Title: Pseudomonas putida PP_2216 (Acyl-CoA dehydrogenase family protein)

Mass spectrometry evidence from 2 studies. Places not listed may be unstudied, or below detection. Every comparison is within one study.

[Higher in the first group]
- fleQ deletion vs parent strain, in engineered Pseudomonas putida KT2440 strain 2162 cells: 2.1x (n=4)
- gacA deletion vs parent strain, in engineered Pseudomonas putida KT2440 strain 2162 cells: 3x (n=4)
- 0.5 g/L isoprenol vs glucose, in Pseudomonas putida KT2440 wild-type cells carrying plasmid pTE518: 14x (n=2)
- 1 g/L isoprenol vs glucose, in Pseudomonas putida KT2440 wild-type cells carrying plasmid pTE518: 20x (n=2)
- 2 g/L isoprenol vs glucose, in Pseudomonas putida KT2440 wild-type cells carrying plasmid pTE518: 30x (n=2)
- 48 h vs 8 h in deepwell plates, in Pseudomonas putida KT2440 engineered strain 2595: 6.2x (n=3); this study has 2 more such comparisons